**TUBB3 Tubulin beta-3 chain in Bos taurus [Q2T9S0]**

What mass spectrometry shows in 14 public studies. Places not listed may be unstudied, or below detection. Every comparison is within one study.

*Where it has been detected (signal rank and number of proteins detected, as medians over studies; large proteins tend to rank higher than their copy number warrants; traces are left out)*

• cerebral cortex: no. 48 of 1200 (1 study)
• arcuate nucleus: no. 96 of 4300 (1 study)
• vitreous humor: no. 120 of 1200 (1 study)
• embryo: no. 330 of 1700 (1 study)
• anterior pituitary: no. 590 of 3800 (1 study)
• sperm: no. 510 of 2100 (2 studies, 420 to 610)
• granulosa cells: no. 950 of 4100 (1 study)
• corpus luteum: no. 860 of 1700 (1 study)
• 8-12 cell embryo: no. 890 of 1600 (1 study)
• blastocyst: no. 1100 of 2200 (2 studies, 1000 to 1200)
• 4-6 cell embryo: no. 1000 of 1600 (1 study)
• myoblasts: no. 3100 of 4800 (1 study)

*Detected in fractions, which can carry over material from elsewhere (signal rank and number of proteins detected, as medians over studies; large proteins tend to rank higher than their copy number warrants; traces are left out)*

• vitreous humor, extracellular vesicles: no. 24 of 970 (1 study)
• rod outer segments, membranes: no. 100 of 2900 (1 study)

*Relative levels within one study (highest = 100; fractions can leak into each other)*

• ovarian medulla decellularized extracellular matrix 100, ovarian cortex decellularized extracellular matrix 46

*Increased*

• primary bovine myoblast lines derived from skeletal muscle and expanded in culture; conventional differentiation medium vs undifferentiated myoblasts in myoblast medium: 1.7-fold (n=2)

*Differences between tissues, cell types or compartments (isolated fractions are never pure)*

• Bos taurus decellularized extracellular matrix; ovarian cortex vs ovarian medulla: 2.1-fold lower (n=10)